H671_1g1349 – RNA-binding protein 8A in Cricetulus griseus

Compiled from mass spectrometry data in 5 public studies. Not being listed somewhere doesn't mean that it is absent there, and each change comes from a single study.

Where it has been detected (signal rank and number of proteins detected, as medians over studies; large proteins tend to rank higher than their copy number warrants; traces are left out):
- CHO-K1 cells; #840 of 3700 (4 studies, 320 to 1300)
- CHO-K1GS cells; #1400 of 4700 (1 study)

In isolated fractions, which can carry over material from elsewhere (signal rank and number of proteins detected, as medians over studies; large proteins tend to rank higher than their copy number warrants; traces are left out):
- CHO cells, subcellular fractions pooled; #640 of 4600 (1 study)